## PURA2 (Adenylosuccinate synthetase 2, chloroplastic) in Oryza sativa [Q851S8]

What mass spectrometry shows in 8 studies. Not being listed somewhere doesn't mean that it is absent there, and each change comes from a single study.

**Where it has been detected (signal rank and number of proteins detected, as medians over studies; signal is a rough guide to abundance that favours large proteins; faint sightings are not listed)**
• leaf (Oryza sativa with Magnaporthe oryzae); rank 380 of 2300 (1 study)
• leaf; rank 540 of 4500 (6 studies, 240 to 3700)
• seedling; rank 670 of 4200 (1 study)
• shoot; rank 1100 of 4300 (1 study)
• shoot (Oryza sativa with Rhizoctonia solani); rank 1200 of 4300 (1 study)

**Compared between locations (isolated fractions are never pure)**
• seed vs leaf, in Oryza sativa: 4.3x lower (n=3)